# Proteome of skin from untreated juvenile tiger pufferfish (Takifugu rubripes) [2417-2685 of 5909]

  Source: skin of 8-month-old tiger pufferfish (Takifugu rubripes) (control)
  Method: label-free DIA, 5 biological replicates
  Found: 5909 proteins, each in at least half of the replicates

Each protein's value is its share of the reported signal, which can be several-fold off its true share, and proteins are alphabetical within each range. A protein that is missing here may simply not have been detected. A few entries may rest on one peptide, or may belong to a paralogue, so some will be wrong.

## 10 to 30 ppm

| Id | Name |
| --- | --- |
| A0A0A8JCK6 | Immunoglobulin V-set domain-containing protein |
| A0A3B5JY99 | Uncharacterized protein |
| A0A3B5JZ21 | Hepcidin |
| A0A3B5K1P9 | N-acylglucosamine 2-epimerase |
| A0A3B5K2J2 | Histone-arginine methyltransferase CARM1 |
| A0A3B5K602 | Ig-like domain-containing protein |
| A0A3B5K9I5 | C2H2-type domain-containing protein |
| A0A3B5KCL1 | Aldo-keto reductase family 1, member B1 (aldose reductase), tandem duplicate 1 |
| A0A3B5KGA7 | Uncharacterized protein |
| A0A3B5KK61 | Protein MIX23 |
| A0A3B5KKQ4 | Huntingtin interacting protein 1 related b |
| A0A3B5KLB4 | Chitinase domain-containing protein 1 |
| A0A3B5KLY9 | Transcription factor BTF3 |
| A0A3B5KRJ4 | glutaminase |
| A0A674MAI9 | PDZ domain-containing protein |
| A0A674MBM4 | Short chain dehydrogenase/reductase family 39U, member 1 |
| A0A674MCH1 | Ubiquitin-conjugating enzyme E2R 2 |
| A0A674MCM2 | NACHT domain-containing protein |
| A0A674MCU3 | phosphoenolpyruvate carboxykinase (GTP) |
| A0A674MCY3 | Integrin, alpha V |
| A0A674MDF4 | NACHT domain-containing protein |
| A0A674ME12 | cysteine desulfurase |
| A0A674MF56 | NACHT LRR and PYD domain-containing protein |
| A0A674MI72 | Scribble planar cell polarity protein |
| A0A674MKY2 | Complex 1 LYR protein domain-containing protein |
| A0A674ML16 | Heterogeneous nuclear ribonucleoprotein C |
| A0A674MNL2 | NACHT domain-containing protein |
| A0A674MPA3 | Sulfatase modifying factor 1 |
| A0A674MT89 | Tyrosine-protein kinase |
| A0A674MTE7 | non-specific serine/threonine protein kinase |
| A0A674MVA8 | Ig-like domain-containing protein |
| A0A674MVU1 | V-type proton ATPase subunit C |
| A0A674MW25 | Uncharacterized protein |
| A0A674MW60 | Ig-like domain-containing protein |
| A0A674MW92 | Glutathione peroxidase |
| A0A674MX64 | Protein kinase C |
| A0A674N268 | NADPH oxidase activator 1 |
| A0A674N3H8 | Small muscular protein |
| A0A674N8S1 | Short-chain specific acyl-CoA dehydrogenase, mitochondrial |
| A0A674N9T0 | Phosphatidylinositol transfer protein, alpha a |
| A0A674NQ44 | Guanylate kinase-like domain-containing protein |
| A0A674NVR2 | Adenosine deaminase |
| A0A674P7A4 | Proteasome (prosome, macropain) assembly chaperone 3 |
| A0A674P7V4 | Peptidyl-prolyl cis-trans isomerase |
| A0A674PPP8 | Neural cell adhesion molecule 1a |
| acot9 | Acyl-CoA thioesterase 9 |
| adpgk | ADP-dependent glucokinase |
| AHSA1 | Activator of HSP90 ATPase activity 1 |
| amdhd2 | N-acetylglucosamine-6-phosphate deacetylase |
| ANK3 | Ankyrin 3 |
| ARHGEF6 | Rac/Cdc42 guanine nucleotide exchange factor (GEF) 6 |
| arl9 | ADP-ribosylation factor-like 9 |
| aspscr1 | ASPSCR1 tether for SLC2A4, UBX domain containing |
| ATE1 | Arginyl-tRNA--protein transferase 1 |
| ATG7 | Autophagy related 7 |
| BAX | BCL2 associated X, apoptosis regulator a |
| BCO2 | Carotenoid-cleaving dioxygenase, mitochondrial |
| brip1 | BRCA1 interacting protein C-terminal helicase 1 |
| c15h17orf49 | Chromosome 15 C17orf49 homolog |
| c1h2orf76 | Uncharacterized protein |
| c9h11orf58 | Small acidic protein |
| c9h19orf12 | Chromosome 9 C19orf12 homolog |
| cdc40 | Cell division cycle 40 |
| cdipt | CDP-diacylglycerol--inositol 3-phosphatidyltransferase |
| CELF2 | CUGBP Elav-like family member 2 |
| chmp2a | Charged multivesicular body protein 2a |
| clic2 | Chloride intracellular channel protein |
| cmc1 | COX assembly mitochondrial protein |
| coq9 | Ubiquinone biosynthesis protein |
| cpox | coproporphyrinogen oxidase |
| CPT1A | Carnitine palmitoyltransferase 1Ab (liver) |
| ctnnbl1 | Catenin beta like 1 |
| cul5 | Cullin-5 |
| decr2 | Peroxisomal 2,4-dienoyl-CoA reductase [(3E)-enoyl-CoA-producing] |
| dhrs11 | Dehydrogenase/reductase 11 |
| DIAPH2 | Diaphanous related formin 2 |
| dnajb11 | DnaJ homolog subfamily B member 11 |
| dnajc8 | DnaJ heat shock protein family (Hsp40) member C8 |
| drg2 | Developmentally regulated GTP binding protein 2 |
| dtd1 | D-aminoacyl-tRNA deacylase |
| EEA1 | Early endosome antigen 1 |
| EIF4E3 | Eukaryotic translation initiation factor 4E type 3-like |
| fahd1 | Oxaloacetate tautomerase FAHD1, mitochondrial |
| FAM83G | Si:dkeyp-9d4.4 |
| fau | FAU ubiquitin like and ribosomal protein S30 fusion |
| flii | FLII actin remodeling protein |
| FTO | Alpha-ketoglutarate-dependent dioxygenase FTO |
| galk2 | Galactokinase 2 |
| ggact | Gamma-glutamylaminecyclotransferase |
| git1 | GIT ArfGAP 1 |
| gm2a | GM2 ganglioside activator |
| gmppa | GDP-mannose pyrophosphorylase A |
| gstz1 | maleylacetoacetate isomerase |
| gys1 | Glycogen [starch] synthase |
| H2RJ27 | Uncharacterized protein |
| H2RNP7 | Sulfotransferase |
| H2SDS1 | Si:dkey-46i9.1 |
| H2STA4 | Myosin IEb |
| H2T5U0 | Zinc finger CCHC domain-containing protein 8 |
| H2UFQ6 | DEAH-box helicase 15 |
| H2UZ59 | Junctional adhesion molecule A |
| HCK | Tyrosine-protein kinase |
| HK1 | Hexokinase-1 |
| hmbs | hydroxymethylbilane synthase |
| hmox | Heme oxygenase |
| ide | Insulin degrading enzyme |
| igf2r | Insulin-like growth factor 2 receptor |
| INPP5D | U6 snRNA-associated Sm-like protein LSm2 |
| itsn1 | Intersectin 1 |
| jam2 | Junctional adhesion molecule 2 |
| kiaa1143 | Zgc:77056 |
| L3HYPDH | trans-L-3-hydroxyproline dehydratase |
| lig3 | DNA ligase |
| LOC101061043 | Vigilin-like |
| LOC101061157 | N-acyl-aromatic-L-amino acid amidohydrolase |
| LOC101061263 | PH and SEC7 domain-containing protein 2-like |
| LOC101061646 | Neutral cholesterol ester hydrolase 1-like |
| LOC101062691 | [tau protein] kinase |
| LOC101063247 | Ras-related protein Rab-8A |
| LOC101063261 | Uncharacterized protein |
| LOC101063299 | BRO1 domain-containing protein BROX |
| LOC101064381 | BK channel |
| LOC101064916 | Integrin-linked protein kinase |
| LOC101064935 | small monomeric GTPase |
| LOC101065030 | Beta-2-glycoprotein 1 |
| LOC101065334 | Tripartite motif-containing protein 16-like protein |
| LOC101065388 | Amine oxidase |
| LOC101065875 | ADP-ribosylation factor-like protein 8A |
| LOC101066176 | Adenosine kinase |
| LOC101066223 | Cytochrome b-c1 complex subunit 6 |
| LOC101066302 | Ras-related protein Rab-35-like |
| LOC101067309 | Antimicrobial peptide NK-lysin-like |
| LOC101067328 | Neuronal cell adhesion molecule-like |
| LOC101067331 | Calpain-8-like |
| LOC101067437 | Alpha-sarcoglycan-like |
| LOC101068460 | Nuclear factor 1 |
| LOC101068534 | Acyl-coenzyme A thioesterase 13 |
| LOC101069051 | Guanine nucleotide-binding protein G(I)/G(S)/G(T) subunit beta-3 |
| LOC101069170 | E2 ubiquitin-conjugating enzyme |
| LOC101069334 | Unconventional myosin-If |
| LOC101069580 | Sulfotransferase |
| LOC101069828 | non-specific serine/threonine protein kinase |
| LOC101069939 | Carboxylic ester hydrolase |
| LOC101070334 | SLA class II histocompatibility antigen, DQ haplotype C beta chain-like |
| LOC101070734 | Diacylglycerol kinase |
| LOC101070764 | CYFIP-related Rac1 interactor A |
| LOC101070888 | Myosin light chain kinase, smooth muscle-like |
| LOC101070998 | Aldo-keto reductase family 1 member B1 |
| LOC101071188 | N-myc-interactor-like |
| LOC101071239 | Keratin, type I cytoskeletal 18-like |
| LOC101071731 | Pre-B-cell leukemia transcription factor-interacting protein 1 |
| LOC101071922 | Microfibril-associated glycoprotein 4-like |
| LOC101072330 | Plexin-B2 |
| LOC101073160 | Clathrin interactor 1-like |
| LOC101073177 | Endophilin-A2 |
| LOC101073645 | Kunitz-type protease inhibitor 1-like |
| LOC101073817 | CKLF-like MARVEL transmembrane domain-containing protein 6 |
| LOC101073860 | S-adenosylmethionine synthase |
| LOC101073954 | H/ACA ribonucleoprotein complex subunit DKC1 |
| LOC101074267 | Vitamin K-dependent protein Z |
| LOC101074968 | AP-1 complex subunit mu-1 |
| LOC101075146 | Ras association domain-containing protein 6-like |
| LOC101075170 | Four and a half LIM domains protein 1-like |
| LOC101075235 | E3 ubiquitin/ISG15 ligase TRIM25-like |
| LOC101075514 | Rho GTPase-activating protein 17 |
| LOC101075563 | alcohol dehydrogenase (NADP(+)) |
| LOC101075584 | Integrin beta |
| LOC101075651 | CD59 glycoprotein-like |
| LOC101075808 | Receptor expression-enhancing protein |
| LOC101076188 | Soluble calcium-activated nucleotidase 1 |
| LOC101076299 | RNA-binding motif, single-stranded-interacting protein 2-like |
| LOC101076658 | Pre-B-cell leukemia transcription factor-interacting protein 1-like |
| LOC101076991 | Heterogeneous nuclear ribonucleoprotein K |
| LOC101077182 | Nucleoporin NUP42 |
| LOC101077437 | Ras-related protein Rab-8A |
| LOC101077988 | proteasome endopeptidase complex |
| LOC101078020 | WD repeat-containing protein 37 |
| LOC101078642 | Microtubule-associated protein futsch-like |
| LOC101079608 | non-specific serine/threonine protein kinase |
| LOC101080242 | Eukaryotic translation initiation factor 4 gamma 1-like |
| LOC105416930 | Cytosolic 5'-nucleotidase 1A-like |
| LOC105417752 | Sodium- and chloride-dependent betaine transporter-like |
| LOC105417863 | Ras and Rab interactor 3 |
| LOC105418050 | Somatomedin-B and thrombospondin type-1 domain-containing protein-like |
| LOC105419033 | Sterile alpha motif domain-containing protein 9-like |
| LOC115249813 | Titin-cap (telethonin) |
| LOC777992 | Myosin-10 |
| mapre3 | Microtubule associated protein RP/EB family member 3 |
| MED18 | Mediator of RNA polymerase II transcription subunit 18 |
| micu1 | Calcium uptake protein 1, mitochondrial |
| mlycd | Malonyl-CoA decarboxylase |
| MRI1 | Methylthioribose-1-phosphate isomerase |
| MRTO4 | Ribosome assembly factor mrt4 |
| MTFP1 | Mitochondrial fission process protein 1 |
| Mtx2b | Metaxin 2 |
| naa20 | N-alpha-acetyltransferase 20 |
| naa50 | N-alpha-acetyltransferase 50 |
| nadsyn1 | Glutamine-dependent NAD(+) synthetase |
| napg | Gamma-soluble NSF attachment protein |
| NCK1 | Cytoplasmic protein |
| ndufa12 | NADH dehydrogenase [ubiquinone] 1 alpha subcomplex subunit 12 |
| ndufs7 | NADH dehydrogenase [ubiquinone] iron-sulfur protein 7, mitochondrial |
| necap2 | NECAP endocytosis associated 2 |
| NEDD4L | HECT-type E3 ubiquitin transferase |
| nhej1 | Non-homologous end-joining factor 1 |
| NHERF1 | Na(+)/H(+) exchange regulatory cofactor NHE-RF1 |
| niban1a | Niban apoptosis regulator 1a |
| nifk | Nucleolar protein interacting with the FHA domain of MKI67 |
| nos1 | Nitric oxide synthase |
| nudt2 | Bis(5'-nucleosyl)-tetraphosphatase [asymmetrical] |
| ociad2 | OCIA domain containing 2 |
| olfml3b | Olfactomedin-like 3b |
| papss1 | 3'-phosphoadenosine 5'-phosphosulfate synthase 1 |
| parp12 | Poly(ADP-ribose) polymerase family member 12 |
| pcna | Proliferating cell nuclear antigen |
| pdcd6 | Programmed cell death 6 |
| perp | P53 apoptosis effector related to pmp22 |
| PGM1 | Phosphoglucomutase-1-like |
| phpt1 | 14 kDa phosphohistidine phosphatase |
| pin1 | Peptidyl-prolyl cis-trans isomerase |
| plcd1 | Phosphoinositide phospholipase C |
| PON1 | Paraoxonase |
| ppcs | Phosphopantothenoylcysteine synthetase |
| ppp6c | Serine/threonine-protein phosphatase |
| prrc1 | Proline rich coiled-coil 1 |
| psme3 | Proteasome activator complex subunit 3 |
| PXDN | Peroxidasin |
| PXN | Paxillin-like |
| rab3gap1 | Rab3 GTPase-activating protein catalytic subunit |
| rab41 | RAB41, member RAS oncogene family |
| RAD50 | RAD50 double strand break repair protein |
| ranbp9 | Ran-binding protein 9 |
| RASA1 | RAS p21 protein activator (GTPase activating protein) 1a |
| rbm17 | Splicing factor 45 |
| sacm1l | phosphatidylinositol-3-phosphatase |
| scfd1 | Sec1 family domain containing 1 |
| scrn2 | Secernin-2 |
| sgta | Small glutamine rich tetratricopeptide repeat containing alpha |
| sh3d21 | SH3 domain containing 21 |
| slc12a2 | Solute carrier family 12 member 2 |
| slirp | SRA stem-loop interacting RNA binding protein |
| smarcc1 | SWI/SNF related, matrix associated, actin dependent regulator of chromatin subfamily c member 1 |
| snap23 | Synaptosomal-associated protein |
| snx7 | Sorting nexin 7 |
| srp72 | Signal recognition particle subunit SRP72 |
| SRPX2 | Sushi repeat-containing protein SRPX2 |
| tango2 | Transport and golgi organization 2 homolog |
| tcerg1 | Transcription elongation regulator 1 |
| timp-2b | Metalloproteinase inhibitor 2 |
| tm9sf4 | Transmembrane 9 superfamily member |
| TNPO2 | Transportin 2 |
| tnpo3 | Transportin 3 |
| tomm40 | Mitochondrial import receptor subunit TOM40 homolog |
| trmt61a | tRNA (adenine(58)-N(1))-methyltransferase catalytic subunit TRMT61A |
| txn2 | Thioredoxin 2 |
| ube2i | Ubiquitin conjugating enzyme E2 I |
| ube2ka | E2 ubiquitin-conjugating enzyme |
| ubr3 | E3 ubiquitin-protein ligase |
| ufd1 | Ubiquitin recognition factor in ER associated degradation 1 |
| unc45b | Unc-45 myosin chaperone B |
| UQCRFS1 | Cytochrome b-c1 complex subunit Rieske, mitochondrial |
| usp39 | ubiquitinyl hydrolase 1 |
| vbp1 | Prefoldin subunit 3 |
| wbp2nl | WBP2 N-terminal like |
| xab2 | XPA binding protein 2 |
| YME1L1 | YME1 like 1 ATPase |
| zc3h14 | Zinc finger CCCH domain-containing protein 14 |
| zfpl1 | Zinc finger protein-like 1 |
| zmpste24 | CAAX prenyl protease |